ATP synthase subunit delta, chloroplastic (atpD), Phaeodactylum tricornutum

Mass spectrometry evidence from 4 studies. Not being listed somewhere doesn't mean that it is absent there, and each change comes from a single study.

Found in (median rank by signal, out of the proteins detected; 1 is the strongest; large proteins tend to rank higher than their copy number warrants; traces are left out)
* cultured cells (Phaeodactylum tricornutum with Rhodophyticola sp.)  #450 of 4600 (1 study)
* cultured cells (Phaeodactylum tricornutum with Marinobacter sp.)  #470 of 4300 (1 study)
* cultured cells  #410 of 3100 (4 studies, 120 to 920)

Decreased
* nitrogen starvation (no nitrate) vs nitrogen-rich medium, 7 days — cultured Phaeodactylum tricornutum cells — 3.8× (n=3)